SM 30:0

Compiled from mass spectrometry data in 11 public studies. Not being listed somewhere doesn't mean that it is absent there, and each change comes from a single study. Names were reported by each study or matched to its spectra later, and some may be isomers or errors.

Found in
- blood plasma (Homo sapiens): 5 studies
- Huh-7 Lok cells (Homo sapiens): 2 studies
- blood serum (Homo sapiens): 2 studies
- eggs (Aedes albopictus): 1 study
- Huh7 cells (Homo sapiens): 1 study
- dorsal root ganglion (Mus musculus): 1 study
- sciatic nerve (Mus musculus): 1 study
- blood plasma (Mus musculus): 1 study
- blood plasma (Rattus norvegicus): 1 study

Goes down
- dorsal root ganglia of male C57BL/6 mice; high-fat diet vs control diet, at 16 weeks: 2x (n=10)
- human Huh-7 Lok hepatoma cells, grown in delipidated serum medium; TM6SF2 overexpression vs empty vector: 1.6x (n=3)